== CSNK1D (Casein kinase 1 delta), Sus scrofa ==

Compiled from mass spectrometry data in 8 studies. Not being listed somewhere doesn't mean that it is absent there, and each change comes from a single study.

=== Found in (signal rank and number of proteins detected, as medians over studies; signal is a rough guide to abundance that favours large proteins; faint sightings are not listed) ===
* ileum; #1500 of 3300 (1 study)
* duodenum; #1500 of 3500 (1 study)
* cecum; #1800 of 3500 (1 study)
* longissimus dorsi muscle; #2400 of 5100 (1 study)
* proximal colon; #2100 of 3500 (1 study)
* pancreas; #3200 of 6500 (2 studies, 3100 to 3400)
* pancreatic ductal organoids; #3900 of 8300 (1 study)
* lung; #3600 of 6100 (1 study)
* pituitary gland; #3900 of 6400 (1 study)
* caudate nucleus; #3500 of 5100 (1 study)